**Furan-biotin probe 6 with NBS oxidation versus vehicle-only avidin pull-downs from human epithelial cells**

This experiment tests another member of a family of furan-biotin conjugates as a cell-surface labelling reagent on cultured human epithelial cells. Cells were treated on ice with the probe and then with N-bromosuccinimide (NBS), an oxidant that activates the furan so it crosslinks to neighbouring lysine and cysteine residues. Vehicle-only cells served as the control. Biotinylated proteins were enriched on avidin resin and identified by label-free mass spectrometry.

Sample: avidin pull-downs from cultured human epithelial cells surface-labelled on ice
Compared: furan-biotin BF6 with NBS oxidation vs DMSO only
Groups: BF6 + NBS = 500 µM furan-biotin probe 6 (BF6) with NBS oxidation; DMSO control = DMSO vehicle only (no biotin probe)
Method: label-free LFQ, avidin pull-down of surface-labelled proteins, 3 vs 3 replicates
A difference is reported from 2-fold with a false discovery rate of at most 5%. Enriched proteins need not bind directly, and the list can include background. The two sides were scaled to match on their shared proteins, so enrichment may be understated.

Of 167 proteins compared, 58 were enriched.

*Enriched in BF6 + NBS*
EEF2 – Elongation factor 2 [P13639]: 5.1×, q=0.009
G6PD – Glucose-6-phosphate 1-dehydrogenase [P11413]: 3.5×, q=0.01
HSP90AB1 – Heat shock protein HSP 90-beta [P08238]: 3.4×, q=0.01
ANXA2/ANXA2P2 – Annexin A2 [P07355]: 3×, q=0.03
PKM – Pyruvate kinase PKM [P14618]: 2.4×, q=0.03

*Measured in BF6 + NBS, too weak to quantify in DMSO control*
IGSF3 – Immunoglobulin superfamily member 3 [O75054]: 3/3 replicates
TFRC – Transferrin receptor protein 1 [P02786]: 3/3 replicates
FREM2 – FRAS1-related extracellular matrix protein 2 [Q5SZK8]: 3/3 replicates
PTPRF – Receptor-type tyrosine-protein phosphatase F [P10586]: 3/3 replicates
NRCAM – Neuronal cell adhesion molecule [Q92823]: 3/3 replicates
L1CAM – Neural cell adhesion molecule L1 [P32004]: 3/3 replicates
ATP1A1 – Sodium/potassium-transporting ATPase subunit alpha-1 [P05023]: 3/3 replicates
PTGFRN – Prostaglandin F2 receptor negative regulator [Q9P2B2]: 3/3 replicates
CDH1 – Cadherin-1 [P12830]: 3/3 replicates
NCAM2 – Neural cell adhesion molecule 2 [O15394]: 3/3 replicates
SLC3A2 – Amino acid transporter heavy chain SLC3A2 [P08195]: 3/3 replicates
CA12 – Carbonic anhydrase 12 [O43570]: 3/3 replicates
CELSR2 – Cadherin EGF LAG seven-pass G-type receptor 2 [Q9HCU4]: 3/3 replicates
ALCAM – CD166 antigen [Q13740]: 3/3 replicates
PTK7 – Inactive tyrosine-protein kinase 7 [Q13308]: 3/3 replicates
BCAM – Basal cell adhesion molecule [P50895]: 3/3 replicates
ENPP1 – Ectonucleotide pyrophosphatase/phosphodiesterase family member 1 [P22413]: 3/3 replicates
SEMA3C – Semaphorin-3C [Q99985]: 3/3 replicates
FAT1 – Protocadherin Fat 1 [Q14517]: 3/3 replicates
ITGA2 – Integrin alpha-2 [P17301]: 3/3 replicates
DAG1 – Dystroglycan 1 [Q14118]: 3/3 replicates
CTNNB1 – Catenin beta-1 [P35222]: 3/3 replicates
PLXNB2 – Plexin-B2 [O15031]: 3/3 replicates
ITGB1 – Integrin beta-1 [P05556]: 3/3 replicates
ITGB5 – Integrin beta-5 [P18084]: 3/3 replicates
PTPRK – Receptor-type tyrosine-protein phosphatase kappa [Q15262]: 3/3 replicates
THBS1 – Thrombospondin-1 [P07996]: 3/3 replicates
NRP1 – Neuropilin-1 [O14786]: 3/3 replicates
BSG – Basigin [P35613]: 3/3 replicates
SULF2 – Extracellular sulfatase Sulf-2 [Q8IWU5]: 3/3 replicates
SLC39A6 – Zinc transporter ZIP6 [Q13433]: 3/3 replicates
NPM1 – Nucleophosmin [P06748]: 3/3 replicates
SLC44A2 – Choline transporter-like protein 2 [Q8IWA5]: 3/3 replicates
EPCAM – Epithelial cell adhesion molecule [P16422]: 3/3 replicates
ROBO1 – Roundabout homolog 1 [Q9Y6N7]: 3/3 replicates
ATP1B3 – Sodium/potassium-transporting ATPase subunit beta-3 [P54709]: 3/3 replicates
ADAM10 – Disintegrin and metalloproteinase domain-containing protein 10 [O14672]: 3/3 replicates
CKAP4 – Cytoskeleton-associated protein 4 [Q07065]: 3/3 replicates
ITGA3 – Integrin alpha-3 [P26006]: 3/3 replicates
NEO1 – Neogenin [Q92859]: 3/3 replicates
SEMA4C – Semaphorin-4C [Q9C0C4]: 3/3 replicates
CD9 – CD9 antigen [P21926]: 3/3 replicates
ERBB3 – Receptor tyrosine-protein kinase erbB-3 [P21860]: 3/3 replicates
HLA-A/HLA-H – HLA class I histocompatibility antigen, A alpha chain [P04439]: 3/3 replicates
ITGB6 – Integrin beta-6 [P18564]: 3/3 replicates
CTNNA1 – Catenin alpha-1 [P35221]: 3/3 replicates
SCARB1 – Scavenger receptor class B member 1 [Q8WTV0]: 3/3 replicates
CEMIP2 – Cell surface hyaluronidase CEMIP2 [Q9UHN6]: 3/3 replicates
ATP1B1 – Sodium/potassium-transporting ATPase subunit beta-1 [P05026]: 3/3 replicates
EPHA2 – Ephrin type-A receptor 2 [P29317]: 3/3 replicates
EEF1D – Elongation factor 1-delta [P29692]: 3/3 replicates
ITGB4 – Integrin beta-4 [P16144]: 3/3 replicates
SLITRK6 – SLIT and NTRK-like protein 6 [Q9H5Y7]: 3/3 replicates

Recovery only after labelling is concentrated among transmembrane and extracellular proteins, such as IGSF3, TFRC, PTPRF, L1CAM, CA12, SEMA4C and the secreted matrix protein THBS1. A few abundant cytosolic proteins (EEF2, G6PD, HSP90AB1, PKM) show smaller increases, which likely reflect background capture or limited intracellular labelling.